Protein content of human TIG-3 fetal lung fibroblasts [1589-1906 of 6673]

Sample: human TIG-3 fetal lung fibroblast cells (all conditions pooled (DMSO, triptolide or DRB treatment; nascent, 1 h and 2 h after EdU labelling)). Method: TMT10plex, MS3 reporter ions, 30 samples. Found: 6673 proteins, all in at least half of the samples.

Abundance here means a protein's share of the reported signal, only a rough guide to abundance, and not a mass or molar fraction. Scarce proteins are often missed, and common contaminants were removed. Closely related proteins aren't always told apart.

* RAB10: 93 ppm
* IKBKB: 93 ppm
* LMF2: 93 ppm
* LSM8: 93 ppm
* RPRD1B: 93 ppm
* FMNL3: 93 ppm
* PWP1: 93 ppm
* CDC16: 93 ppm
* GPSM1: 93 ppm
* KIF15: 93 ppm
* HERC2: 93 ppm
* PPA1: 93 ppm
* PPWD1: 93 ppm
* NUCB2: 93 ppm
* CREBBP: 93 ppm
* RPS12: 93 ppm
* RAB13: 93 ppm
* PARP4: 93 ppm
* NEK7: 93 ppm
* PPP3R1: 93 ppm
* WBP11: 93 ppm
* PRMT3: 93 ppm
* EIF2D: 92 ppm
* ENAH: 92 ppm
* AHSA1: 92 ppm
* CPNE1: 92 ppm
* CNOT10: 92 ppm
* SGPL1: 92 ppm
* MAP4K5: 92 ppm
* KIFC1: 92 ppm
* EPS15: 92 ppm
* POLE: 92 ppm
* PELO: 92 ppm
* HGS: 92 ppm
* ECI2: 92 ppm
* NHERF2: 91 ppm
* MED14: 91 ppm
* DAP3: 91 ppm
* ARID5B: 91 ppm
* MAT2A: 91 ppm
* PDE5A: 91 ppm
* EFHD2: 91 ppm
* PGM3: 91 ppm
* SMC6: 91 ppm
* TFIP11: 91 ppm
* CDH2: 91 ppm
* NLE1: 91 ppm
* TSC2: 90 ppm
* QRICH1: 90 ppm
* PAF1: 90 ppm
* PPIH: 90 ppm
* PAPOLA: 90 ppm
* GTF3C5: 90 ppm
* NCOR1: 90 ppm
* BYSL: 90 ppm
* NUF2: 90 ppm
* PSME1: 90 ppm
* BOD1L1: 90 ppm
* KDM2A: 89 ppm
* NMNAT1: 89 ppm
* SWAP70: 89 ppm
* TMX2: 89 ppm
* DLST: 89 ppm
* AKR1B1: 89 ppm
* HIP1: 89 ppm
* ANKLE2: 89 ppm
* RAB18: 89 ppm
* FNDC3A: 89 ppm
* MTAP: 89 ppm
* CRKL: 89 ppm
* ATG16L1: 89 ppm
* PPP2R5D: 89 ppm
* PSMD12: 89 ppm
* POR: 88 ppm
* ABCF3: 88 ppm
* PURB: 88 ppm
* VAC14: 88 ppm
* LSM2: 88 ppm
* DIMT1: 88 ppm
* SFSWAP: 88 ppm
* H2AZ2/H2AZ1: 88 ppm
* KPNA4: 88 ppm
* DCP1A: 88 ppm
* JAK1: 88 ppm
* CELF1: 88 ppm
* NOL10: 88 ppm
* SCP2: 88 ppm
* HK2: 88 ppm
* PPP4R3A: 88 ppm
* RBM5: 88 ppm
* NAMPT: 88 ppm
* EXOSC7: 88 ppm
* ABCC1: 88 ppm
* SKP1: 87 ppm
* FRMD4A: 87 ppm
* PPP1R8: 87 ppm
* TBC1D15: 87 ppm
* DDX52: 87 ppm
* UHRF2: 87 ppm
* ARFGEF1: 87 ppm
* SCAF8: 87 ppm
* NANS: 87 ppm
* PARP14: 87 ppm
* DIAPH3: 87 ppm
* CDKN2AIP: 87 ppm
* CCDC124: 87 ppm
* NOP16: 87 ppm
* USP47: 87 ppm
* SLC1A5: 86 ppm
* STAT3: 86 ppm
* SMTN: 86 ppm
* H2AX/H2AC1: 86 ppm
* RCOR3: 86 ppm
* MYL6B: 86 ppm
* PARK7: 86 ppm
* PREP: 86 ppm
* GPATCH8: 86 ppm
* CAB39: 86 ppm
* ANPEP: 86 ppm
* ACO1: 85 ppm
* CARM1: 85 ppm
* AP3M1: 85 ppm
* KNL1: 85 ppm
* CDC40: 85 ppm
* LRRC47: 85 ppm
* TIA1: 85 ppm
* KIF2C: 85 ppm
* TAOK3: 85 ppm
* LTA4H: 85 ppm
* LARP7: 85 ppm
* YTHDF1: 85 ppm
* DUSP3: 85 ppm
* AKAP8: 85 ppm
* MTMR6: 84 ppm
* WIZ: 84 ppm
* CACTIN: 84 ppm
* EXOC3: 84 ppm
* RRAS: 84 ppm
* BTAF1: 84 ppm
* ACTR10: 84 ppm
* PRP4K: 84 ppm
* DERA: 84 ppm
* NDUFA10: 83 ppm
* MAP1S: 83 ppm
* DDRGK1: 83 ppm
* LOXL2: 83 ppm
* SQSTM1: 83 ppm
* RHOT2: 83 ppm
* RBM8A: 83 ppm
* HMGN1: 83 ppm
* PIK3R4: 83 ppm
* BIRC6: 83 ppm
* UBLCP1: 83 ppm
* SBNO1: 83 ppm
* EIF4H: 83 ppm
* PSMB1: 82 ppm
* PTDSS1: 82 ppm
* ERP44: 82 ppm
* HEATR3: 82 ppm
* UGGT2: 82 ppm
* TENM3: 82 ppm
* NAPG: 82 ppm
* RBM27: 82 ppm
* PSMD8: 82 ppm
* CDK7: 82 ppm
* MAGOHB/MAGOH: 82 ppm
* PTPN14: 82 ppm
* RABEP1: 82 ppm
* ATP5PD: 82 ppm
* ANTXR2: 81 ppm
* RPL35: 81 ppm
* FAM91A1: 81 ppm
* RBM22: 81 ppm
* VPS29: 81 ppm
* ORC2: 81 ppm
* TBK1: 81 ppm
* RFC5: 81 ppm
* NCAPD3: 81 ppm
* DNAAF5: 81 ppm
* YTHDC1: 81 ppm
* ESF1: 81 ppm
* DDX19A: 81 ppm
* ABCD3: 81 ppm
* UBR1: 81 ppm
* NOL8: 81 ppm
* STX5: 80 ppm
* IDH1: 80 ppm
* SPATS2: 80 ppm
* POLR1E: 80 ppm
* SENP3: 80 ppm
* CDK1: 80 ppm
* UPF2: 80 ppm
* MORF4L2: 80 ppm
* POM121C: 80 ppm
* SLC39A7: 80 ppm
* CAMK2G: 80 ppm
* ITPA: 80 ppm
* TRHDE: 80 ppm
* GRB2: 79 ppm
* NELFB: 79 ppm
* SBF1: 79 ppm
* LRRC41: 79 ppm
* RPL7L1: 79 ppm
* MAP2K3: 79 ppm
* DDX20: 79 ppm
* IRF2BP2: 79 ppm
* EXOC5: 79 ppm
* BUB3: 79 ppm
* RRP9: 79 ppm
* CCDC93: 79 ppm
* COL3A1: 79 ppm
* RAC1: 79 ppm
* SLC25A13: 79 ppm
* ZWILCH: 79 ppm
* PHF3: 79 ppm
* CDH13: 79 ppm
* ITGA6: 79 ppm
* UTP18: 79 ppm
* PPIE: 79 ppm
* RAVER1: 79 ppm
* RAE1: 79 ppm
* EML4: 78 ppm
* MRPL30: 78 ppm
* UBA6: 78 ppm
* PRRC2B: 78 ppm
* SLC25A1: 78 ppm
* EHBP1: 78 ppm
* TNPO2: 78 ppm
* CBX1: 78 ppm
* PI4KA: 78 ppm
* PTK7: 78 ppm
* ATP6V1C1: 78 ppm
* REPS1: 78 ppm
* SEPHS1: 78 ppm
* RRP8: 78 ppm
* AURKB: 78 ppm
* RIPK1: 78 ppm
* RCOR1: 78 ppm
* APAF1: 78 ppm
* GOPC: 78 ppm
* ETFA: 78 ppm
* GNE: 78 ppm
* AASDHPPT: 77 ppm
* KIFBP: 77 ppm
* ITPR3: 77 ppm
* EDC3: 77 ppm
* DLG1: 77 ppm
* NCOA5: 77 ppm
* ARPC4: 77 ppm
* DNAJC10: 77 ppm
* MED24: 77 ppm
* NAA25: 77 ppm
* A4UCU2, Beta-4 tubulin: 77 ppm, seen in 20 of 30
* TUBG1/TUBG2: 77 ppm
* ENPP1: 77 ppm
* ECHS1: 76 ppm
* RB1CC1: 76 ppm
* RPS6KA3: 76 ppm
* SETD2: 76 ppm
* TUBB2A: 76 ppm
* COG4: 76 ppm
* CSNK1E: 76 ppm
* STRIP1: 76 ppm
* ALDOC: 76 ppm
* CCNK: 76 ppm
* TMED7: 76 ppm
* MRPS28: 76 ppm
* PTPN13: 76 ppm
* AGPS: 76 ppm
* RBM34: 76 ppm
* PBXIP1: 75 ppm
* CWF19L1: 75 ppm
* CNOT2: 75 ppm
* COG5: 75 ppm
* PPP5C: 75 ppm
* HSD17B11: 75 ppm
* VPS33B: 75 ppm
* DECR2: 75 ppm
* GTPBP1: 75 ppm
* WDR6: 75 ppm
* RUFY1: 75 ppm
* VAPA: 75 ppm
* NRDC: 75 ppm
* ARMCX3: 75 ppm
* OXSR1: 75 ppm
* MYDGF: 75 ppm
* ARMCX1: 75 ppm
* SPCS3: 75 ppm
* MRPL15: 75 ppm
* SNX8: 75 ppm
* USP4: 74 ppm
* FOXP1: 74 ppm
* AFG2A: 74 ppm
* ANXA7: 74 ppm
* FAF2: 74 ppm
* UBE3C: 74 ppm
* HLA-A: 74 ppm
* PDLIM4: 74 ppm
* VCPIP1: 74 ppm
* CRYBG3: 74 ppm
* GPS1: 74 ppm
* FAM98B: 74 ppm
* AKAP8L: 74 ppm
* PPP6C: 74 ppm
* NSD3: 74 ppm
* EXOSC6: 74 ppm
* CNOT3: 73 ppm
* MED12: 73 ppm
* COG7: 73 ppm
* KIN: 73 ppm
* TRIM3: 73 ppm
* LSM14A: 73 ppm
* ZNF512: 73 ppm
* DPP9: 73 ppm
* CNP: 73 ppm
* FCHO2: 73 ppm
* PALS1: 73 ppm
* ATG7: 73 ppm